**Protein composition of human left ventricular myocardium from non-failing donor hearts (rows 1–190 of 2660)**

Left ventricular muscle was taken from human donor hearts that were not used for transplantation, mostly because of hemodynamic instability or moderate coronary lesions. They serve as a stand-in for normal hearts in a study of heart failure with reduced ejection fraction. The tissue was extracted with a mild Triton X-100 buffer and measured by label-free proteomics.

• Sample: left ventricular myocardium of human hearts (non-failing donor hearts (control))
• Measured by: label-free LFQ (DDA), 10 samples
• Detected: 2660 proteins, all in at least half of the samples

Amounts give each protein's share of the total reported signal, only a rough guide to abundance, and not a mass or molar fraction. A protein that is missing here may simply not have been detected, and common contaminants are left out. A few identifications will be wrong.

1. ATP5F1B ATP synthase F(1) complex subunit beta, mitochondrial [P06576] | 59000 ppm
2. MB Myoglobin [P02144] | 32000 ppm
3. GAPDH Glyceraldehyde-3-phosphate dehydrogenase [P04406] | 29000 ppm
4. MDH2 Malate dehydrogenase, mitochondrial [P40926] | 24000 ppm
5. ACTC1 Actin, alpha cardiac muscle 1 [P68032] | 23000 ppm
6. ATP5F1A ATP synthase F(1) complex subunit alpha, mitochondrial [P25705] | 22000 ppm
7. CKM Creatine kinase M-type [P06732] | 22000 ppm
8. GOT2 Aspartate aminotransferase, mitochondrial [P00505] | 21000 ppm
9. S100A1 Protein S100-A1 [P23297] | 19000 ppm
10. ALB Albumin [P02768] | 19000 ppm
11. SLC25A4 ADP/ATP translocase 1 [P12235] | 18000 ppm
12. FABP3 Fatty acid-binding protein, heart [P05413] | 18000 ppm
13. ACO2 Aconitate hydratase, mitochondrial [Q99798] | 12000 ppm
14. CKMT2 Creatine kinase S-type, mitochondrial [P17540] | 12000 ppm
15. LDHB L-lactate dehydrogenase B chain [P07195] | 11000 ppm
16. ATP5F1D ATP synthase F(1) complex subunit delta, mitochondrial [P30049] | 9500 ppm
17. IDH2 Isocitrate dehydrogenase [NADP], mitochondrial [P48735] | 9300 ppm
18. ACAT1 Acetyl-CoA acetyltransferase, mitochondrial [P24752] | 9000 ppm
19. MDH1 Malate dehydrogenase, cytoplasmic [P40925] | 8700 ppm
20. OGDH 2-oxoglutarate dehydrogenase complex component E1 [Q02218] | 7900 ppm
21. SOD1 Superoxide dismutase [Cu-Zn] [P00441] | 7800 ppm
22. ACADVL Very long-chain specific acyl-CoA dehydrogenase, mitochondrial [P49748] | 7600 ppm
23. HADH Hydroxyacyl-coenzyme A dehydrogenase, mitochondrial [Q16836] | 7500 ppm
24. MT-CO2 Cytochrome c oxidase subunit 2 [P00403] | 7400 ppm
25. TPM1 Tropomyosin alpha-1 chain [P09493] | 6900 ppm
26. UQCRC1 Cytochrome b-c1 complex subunit 1, mitochondrial [P31930] | 6600 ppm
27. GOT1 Aspartate aminotransferase, cytoplasmic [P17174] | 6500 ppm
28. FH Fumarate hydratase, mitochondrial [P07954] | 6300 ppm
29. TPI1 Triosephosphate isomerase [P60174] | 6000 ppm
30. PKM Pyruvate kinase PKM [P14618] | 5700 ppm
31. DLD Dihydrolipoyl dehydrogenase, mitochondrial [P09622] | 5500 ppm
32. ETFA Electron transfer flavoprotein subunit alpha, mitochondrial [P13804] | 5400 ppm
33. DECR1 2,4-dienoyl-CoA reductase [(3E)-enoyl-CoA-producing], mitochondrial [Q16698] | 5100 ppm
34. SLC25A3 Solute carrier family 25 member 3 [Q00325] | 5100 ppm
35. CS Citrate synthase, mitochondrial [O75390] | 5100 ppm
36. PRDX2 Peroxiredoxin-2 [P32119] | 5000 ppm
37. UQCRC2 Cytochrome b-c1 complex subunit 2, mitochondrial [P22695] | 5000 ppm
38. HBA1 Hemoglobin subunit alpha [P69905] | 4600 ppm
39. ATP5F1C ATP synthase F(1) complex subunit gamma, mitochondrial [P36542] | 4400 ppm
40. EEF1A2 Elongation factor 1-alpha 2 [Q05639] | 4400 ppm
41. CSRP3 Cysteine and glycine-rich protein 3 [P50461] | 4400 ppm
42. HADHA Trifunctional enzyme subunit alpha, mitochondrial [P40939] | 4300 ppm
43. VDAC1 Non-selective voltage-gated ion channel VDAC1 [P21796] | 4200 ppm
44. PEBP1 Phosphatidylethanolamine-binding protein 1 [P30086] | 4100 ppm
45. HBB Hemoglobin subunit beta [P68871] | 4100 ppm
46. SRL Sarcalumenin [Q86TD4] | 4000 ppm
47. SLC25A6 ADP/ATP translocase 3 [P12236] | 4000 ppm
48. IGHG1 Immunoglobulin gamma-1 heavy chain [P0DOX5] | 3900 ppm
49. DLAT Dihydrolipoyllysine-residue acetyltransferase component of pyruvate dehydrogenase complex, mitochondrial [P10515] | 3800 ppm
50. ALDOA Fructose-bisphosphate aldolase A [P04075] | 3500 ppm
51. MSN Moesin [P26038] | 3400 ppm
52. CYC1 Cytochrome c1, heme protein, mitochondrial [P08574] | 3400 ppm
53. PGK1 Phosphoglycerate kinase 1 [P00558] | 3300 ppm
54. CASQ2 Calsequestrin-2 [O14958] | 3300 ppm
55. COX5A Cytochrome c oxidase subunit 5A, mitochondrial [P20674] | 3300 ppm
56. CKB Creatine kinase B-type [P12277] | 3100 ppm
57. ECH1 Delta(3,5)-Delta(2,4)-dienoyl-CoA isomerase, mitochondrial [Q13011] | 2900 ppm
58. DIABLO Diablo IAP-binding mitochondrial protein [Q9NR28] | 2900 ppm
59. GPI Glucose-6-phosphate isomerase [P06744] | 2900 ppm
60. TUBB4B Tubulin beta-4B chain [P68371] | 2900 ppm
61. ATP2A2 Sarcoplasmic/endoplasmic reticulum calcium ATPase 2 [P16615] | 2800 ppm
62. CYCS Cytochrome c [P99999] | 2800 ppm
63. GSTP1 Glutathione S-transferase P [P09211] | 2800 ppm
64. ECHS1 Enoyl-CoA hydratase, mitochondrial [P30084] | 2700 ppm
65. AK1 Adenylate kinase isoenzyme 1 [P00568] | 2700 ppm
66. ACOT1 Acyl-coenzyme A thioesterase 1 [Q86TX2] | 2700 ppm
67. UQCRFS1/UQCRFS1P1 Cytochrome b-c1 complex subunit Rieske, mitochondrial [P47985] | 2700 ppm
68. PGAM2 Phosphoglycerate mutase 2 [P15259] | 2600 ppm
69. HSDL2 Hydroxysteroid dehydrogenase-like protein 2 [Q6YN16] | 2500 ppm
70. NDUFS1 NADH-ubiquinone oxidoreductase 75 kDa subunit, mitochondrial [P28331] | 2500 ppm
71. ETFB Electron transfer flavoprotein subunit beta [P38117] | 2500 ppm
72. ACTG1 Actin, cytoplasmic 2 [P63261] | 2500 ppm
73. SERPINA1 Alpha-1-antitrypsin [P01009] | 2400 ppm
74. HSPA8 Heat shock cognate 71 kDa protein [P11142] | 2400 ppm
75. HSPB1 Heat shock protein beta-1 [P04792] | 2300 ppm
76. COX4I1 Cytochrome c oxidase subunit 4 isoform 1, mitochondrial [P13073] | 2300 ppm
77. NNT NAD(P) transhydrogenase, mitochondrial [Q13423] | 2300 ppm
78. TNNC1 Troponin C, slow skeletal and cardiac muscles [P63316] | 2300 ppm
79. HADHB Trifunctional enzyme subunit beta, mitochondrial [P55084] | 2300 ppm
80. SOD2 Superoxide dismutase [Mn], mitochondrial [P04179] | 2300 ppm
81. SLC25A12 Electrogenic aspartate/glutamate antiporter SLC25A12, mitochondrial [O75746] | 2200 ppm
82. NDUFA10 NADH dehydrogenase [ubiquinone] 1 alpha subcomplex subunit 10, mitochondrial [O95299] | 2200 ppm
83. HSPD1 60 kDa heat shock protein, mitochondrial [P10809] | 2200 ppm
84. PHB1 Prohibitin 1 [P35232] | 2200 ppm
85. OXCT1 Succinyl-CoA:3-ketoacid coenzyme A transferase 1, mitochondrial [P55809] | 2200 ppm
86. TF Serotransferrin [P02787] | 2100 ppm
87. CTSD Cathepsin D [P07339] | 2100 ppm
88. CRYM Ketimine reductase mu-crystallin [Q14894] | 2100 ppm
89. VDAC2 Non-selective voltage-gated ion channel VDAC2 [P45880] | 2100 ppm
90. ANXA2/ANXA2P2 Annexin A2 [P07355] | 2100 ppm
91. PRDX6 Peroxiredoxin-6 [P30041] | 2100 ppm
92. ENO1 Alpha-enolase [P06733] | 2000 ppm
93. FHL1 Four and a half LIM domains protein 1 [Q13642] | 2000 ppm
94. IGHA1 Immunoglobulin heavy constant alpha 1 [P01876] | 2000 ppm
95. ANXA6 Annexin A6 [P08133] | 1900 ppm
96. PDHB Pyruvate dehydrogenase E1 component subunit beta, mitochondrial [P11177] | 1900 ppm
97. ATP5MF ATP synthase F(0) complex subunit f, mitochondrial [P56134] | 1800 ppm
98. SDHA Succinate dehydrogenase [ubiquinone] flavoprotein subunit, mitochondrial [P31040] | 1800 ppm
99. PYGB Glycogen phosphorylase, brain form [P11216] | 1800 ppm
100. NDUFA9 NADH dehydrogenase [ubiquinone] 1 alpha subcomplex subunit 9, mitochondrial [Q16795] | 1800 ppm
101. CYB5R1 NADH-cytochrome b5 reductase 1 [Q9UHQ9] | 1700 ppm
102. TNNT2 Troponin T, cardiac muscle [P45379] | 1700 ppm
103. CYB5R3 NADH-cytochrome b5 reductase 3 [P00387] | 1700 ppm
104. SLC25A11 Mitochondrial 2-oxoglutarate/malate carrier protein [Q02978] | 1700 ppm
105. IGKC Immunoglobulin kappa constant [P01834] | 1600 ppm
106. ACAA2 3-ketoacyl-CoA thiolase, mitochondrial [P42765] | 1600 ppm
107. AKR1B1 Aldo-keto reductase family 1 member B1 [P15121] | 1600 ppm
108. IGLL5/IGLC1 Immunoglobulin lambda-1 light chain [P0DOX8] | 1600 ppm
109. ATP5PB ATP synthase peripheral stalk subunit b, mitochondrial [P24539] | 1600 ppm
110. CFL1 Cofilin-1 [P23528] | 1500 ppm
111. NDUFV1 NADH dehydrogenase [ubiquinone] flavoprotein 1, mitochondrial [P49821] | 1500 ppm
112. HSPA9 Stress-70 protein, mitochondrial [P38646] | 1500 ppm
113. HSP90AB1 Heat shock protein HSP 90-beta [P08238] | 1500 ppm
114. ETFDH Electron transfer flavoprotein-ubiquinone oxidoreductase, mitochondrial [Q16134] | 1500 ppm
115. ENO3 Beta-enolase [P13929] | 1500 ppm
116. HSPB6 Heat shock protein beta-6 [O14558] | 1500 ppm
117. MYH7 Myosin-7 [P12883] | 1500 ppm
118. ANXA5 Annexin A5 [P08758] | 1500 ppm
119. LDB3 LIM domain-binding protein 3 [O75112] | 1500 ppm
120. DPYSL2 Dihydropyrimidinase-related protein 2 [Q16555] | 1500 ppm
121. VCP Transitional endoplasmic reticulum ATPase [P55072] | 1500 ppm
122. HSPA1B/HSPA1A Heat shock 70 kDa protein 1B [P0DMV9] | 1400 ppm
123. ORM1 Alpha-1-acid glycoprotein 1 [P02763] | 1400 ppm
124. YWHAE 14-3-3 protein epsilon [P62258] | 1400 ppm
125. ALDOC Fructose-bisphosphate aldolase C [P09972] | 1400 ppm
126. CRYAB Alpha-crystallin B chain [P02511] | 1400 ppm
127. UGP2 UTP--glucose-1-phosphate uridylyltransferase [Q16851] | 1400 ppm
128. HK1 Hexokinase-1 [P19367] | 1400 ppm
129. PPIA Peptidyl-prolyl cis-trans isomerase A [P62937] | 1400 ppm
130. PDHA1 Pyruvate dehydrogenase E1 component subunit alpha, somatic form, mitochondrial [P08559] | 1400 ppm
131. IMMT MICOS complex subunit MIC60 [Q16891] | 1400 ppm
132. LDHA L-lactate dehydrogenase A chain [P00338] | 1400 ppm
133. ACADM Medium-chain specific acyl-CoA dehydrogenase, mitochondrial [P11310] | 1300 ppm
134. SERPINA3 Alpha-1-antichymotrypsin [P01011] | 1300 ppm
135. GDI2 Rab GDP dissociation inhibitor beta [P50395] | 1300 ppm
136. ALDH2 Aldehyde dehydrogenase, mitochondrial [P05091] | 1300 ppm
137. GATD3 Glutamine amidotransferase-like class 1 domain-containing protein 3, mitochondrial [P0DPI2] | 1300 ppm
138. AIFM1 Apoptosis-inducing factor 1, mitochondrial [O95831] | 1200 ppm
139. ACSL1 Long-chain-fatty-acid--CoA ligase 1 [P33121] | 1200 ppm
140. NDUFA13 NADH dehydrogenase [ubiquinone] 1 alpha subcomplex subunit 13 [Q9P0J0] | 1200 ppm
141. NDUFS2 NADH dehydrogenase [ubiquinone] iron-sulfur protein 2, mitochondrial [O75306] | 1200 ppm
142. PYGM Glycogen phosphorylase, muscle form [P11217] | 1200 ppm
143. FLNC Filamin-C [Q14315] | 1200 ppm
144. PRDX5 Peroxiredoxin-5, mitochondrial [P30044] | 1100 ppm
145. PHB2 Prohibitin-2 [Q99623] | 1100 ppm
146. HP Haptoglobin [P00738] | 1100 ppm
147. EEF2 Elongation factor 2 [P13639] | 1100 ppm
148. IGHG2 Immunoglobulin heavy constant gamma 2 [P01859] | 1100 ppm
149. MYBPC3 Myosin-binding protein C, cardiac-type [Q14896] | 1100 ppm
150. MGST3 Glutathione S-transferase 3, mitochondrial [O14880] | 1100 ppm
151. PFKM ATP-dependent 6-phosphofructokinase, muscle type [P08237] | 1100 ppm
152. IDH3A Isocitrate dehydrogenase [NAD] subunit alpha, mitochondrial [P50213] | 1100 ppm
153. SUCLA2 Succinate--CoA ligase [ADP-forming] subunit beta, mitochondrial [Q9P2R7] | 1100 ppm
154. DLST Dihydrolipoyllysine-residue succinyltransferase component of 2-oxoglutarate dehydrogenase complex, mitochondrial [P36957] | 1100 ppm
155. ATP5PD ATP synthase peripheral stalk subunit d, mitochondrial [O75947] | 1000 ppm
156. VDAC3 Non-selective voltage-gated ion channel VDAC3 [Q9Y277] | 1000 ppm
157. CD36 Platelet glycoprotein 4 [P16671] | 1000 ppm
158. NDUFS3 NADH dehydrogenase [ubiquinone] iron-sulfur protein 3, mitochondrial [O75489] | 1000 ppm
159. TUBA1A Tubulin alpha-1A chain [Q71U36] | 1000 ppm
160. CLEC14A C-type lectin domain family 14 member A [Q86T13] | 1000 ppm, found in 7 of 10
161. MYL3 Myosin light chain 3 [P08590] | 1000 ppm
162. ATP5MG ATP synthase F(0) complex subunit g, mitochondrial [O75964] | 1000 ppm
163. TUBA1B Tubulin alpha-1B chain [P68363] | 980 ppm
164. GYS1 Glycogen [starch] synthase, muscle [P13807] | 970 ppm
165. ASAH1 Acid ceramidase [Q13510] | 970 ppm
166. COX7A1 Cytochrome c oxidase subunit 7A1, mitochondrial [P24310] | 960 ppm
167. ATP5PO ATP synthase peripheral stalk subunit OSCP, mitochondrial [P48047] | 950 ppm
168. LGALS1 Galectin-1 [P09382] | 940 ppm
169. TGM2 Protein-glutamine gamma-glutamyltransferase 2 [P21980] | 920 ppm
170. HSPA5 Endoplasmic reticulum chaperone BiP [P11021] | 920 ppm
171. PRDX3 Thioredoxin-dependent peroxide reductase, mitochondrial [P30048] | 920 ppm
172. GRHPR Glyoxylate reductase/hydroxypyruvate reductase [Q9UBQ7] | 920 ppm
173. P0DOX7 Immunoglobulin kappa light chain | 880 ppm
174. SUCLG1 Succinate--CoA ligase [ADP/GDP-forming] subunit alpha, mitochondrial [P53597] | 880 ppm
175. MAOB Amine oxidase [flavin-containing] B [P27338] | 870 ppm
176. CFL2 Cofilin-2 [Q9Y281] | 870 ppm
177. NDUFAB1 Acyl carrier protein, mitochondrial [O14561] | 860 ppm
178. PARK7 Parkinson disease protein 7 [Q99497] | 850 ppm
179. AGL Glycogen debranching enzyme [P35573] | 850 ppm
180. GPD1L Glycerol-3-phosphate dehydrogenase 1-like protein [Q8N335] | 840 ppm
181. SLC8A1 Sodium/calcium exchanger 1 [P32418] | 840 ppm
182. HSPA6 Heat shock 70 kDa protein 6 [P17066] | 820 ppm, found in 9 of 10
183. ECI1 Enoyl-CoA delta isomerase 1, mitochondrial [P42126] | 820 ppm
184. ACTA1 Actin, alpha skeletal muscle [P68133] | 810 ppm
185. NDUFA5 NADH dehydrogenase [ubiquinone] 1 alpha subcomplex subunit 5 [Q16718] | 810 ppm
186. PDLIM5 PDZ and LIM domain protein 5 [Q96HC4] | 810 ppm
187. HSPB7 Heat shock protein beta-7 [Q9UBY9] | 780 ppm
188. NUTF2 Nuclear transport factor 2 [P61970] | 780 ppm
189. NDUFS8 NADH dehydrogenase [ubiquinone] iron-sulfur protein 8, mitochondrial [O00217] | 770 ppm
190. SUCLG2 Succinate--CoA ligase [GDP-forming] subunit beta, mitochondrial [Q96I99] | 770 ppm

The most abundant proteins belong to the oxidative energy machinery of cardiomyocytes: ATP synthase subunits, malate dehydrogenase, aconitase and mitochondrial aspartate aminotransferase, together with myoglobin, muscle and mitochondrial creatine kinases and heart fatty acid-binding protein. Albumin, hemoglobin chains and immunoglobulin come from blood retained in the tissue. Donor hearts come from brain-dead donors and may not match healthy living myocardium exactly.